**Sus scrofa SUN2 – Sad1 and UNC84 domain containing 2 [A0A287AUL6]**

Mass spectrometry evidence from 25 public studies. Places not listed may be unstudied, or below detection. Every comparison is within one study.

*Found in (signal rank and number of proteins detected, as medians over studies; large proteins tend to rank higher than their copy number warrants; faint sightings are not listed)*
- granulosa cells [rank 58 of 3700 (2 studies, 43 to 73)]
- breast [rank 240 of 2200 (1 study)]
- anterior pituitary cells [rank 530 of 6400 (1 study)]
- peripheral blood mononuclear cells [rank 400 of 2800 (1 study)]
- lung [rank 570 of 4600 (1 study)]
- artery [rank 390 of 2100 (1 study)]
- endometrium [rank 630 of 5100 (1 study)]
- oocytes [rank 440 of 1700 (1 study)]
- longissimus dorsi muscle [rank 820 of 5100 (1 study)]
- right ventricle [rank 920 of 5000 (1 study)]
- lung lower lobe [rank 740 of 3200 (1 study)]
- lung upper lobe [rank 750 of 2900 (1 study)]
- right atrium [rank 1000 of 5200 (1 study)]
- left atrium [rank 1000 of 5200 (1 study)]
- left ventricle [rank 1000 of 5000 (1 study)]
- airway leukocytes [rank 740 of 2400 (1 study)]
- pancreatic ductal organoids [rank 1400 of 8300 (1 study)]
- kidney [rank 910 of 3300 (1 study)]
- cecum [rank 1000 of 3500 (1 study)]
- lung [rank 1200 of 4200 (2 studies)]
- glomerulus [rank 690 of 1400 (1 study)]
- vocal fold [rank 770 of 1600 (1 study)]
- skeletal muscle [rank 1300 of 3000 (1 study)]
- pancreas [rank 1900 of 6500 (2 studies, 1400 to 2400)]
- stomach fundus [rank 1200 of 2400 (1 study)]
- heart left ventricle [rank 1500 of 3500 (1 study)]
- ileum [rank 1600 of 3300 (1 study)]
- stomach pylorus [rank 1700 of 3000 (1 study)]
- liver [rank 2400 of 5600 (1 study)]
- heart [rank 1600 of 2400 (1 study)]
- duodenum [rank 2000 of 3500 (1 study)]
- distal colon [rank 2000 of 3200 (1 study)]
- proximal colon [rank 2200 of 3500 (1 study)]
- pituitary gland [rank 3700 of 6400 (1 study)]

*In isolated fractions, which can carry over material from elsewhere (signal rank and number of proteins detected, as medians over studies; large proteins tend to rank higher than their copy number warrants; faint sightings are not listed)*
- breast, decellularized extracellular matrix [rank 200 of 1300 (1 study)]
- artery, decellularized extracellular matrix [rank 280 of 2400 (1 study)]

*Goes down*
- 6 months vs 0 months old, large-body Lijiang pigs, in longissimus dorsi muscle of large-body Lijiang pigs: 1.8× (n=3)